**BCR (BCR activator of RhoGEF and GTPase) in Gallus gallus**

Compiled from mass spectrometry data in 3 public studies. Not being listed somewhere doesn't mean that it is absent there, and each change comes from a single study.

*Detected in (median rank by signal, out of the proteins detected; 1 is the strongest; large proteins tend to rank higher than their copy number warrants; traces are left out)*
- brain [rank 1900 of 6300 (1 study)]
- bursa of Fabricius (Gallus gallus with Reticuloendotheliosis virus) [rank 2300 of 5600 (1 study)]

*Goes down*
- day 6 vs day 1 of chondrogenic culture — chondrogenic micromass cultures from chicken embryonic limb bud chondroprogenitor cells — 1.9x (n=3)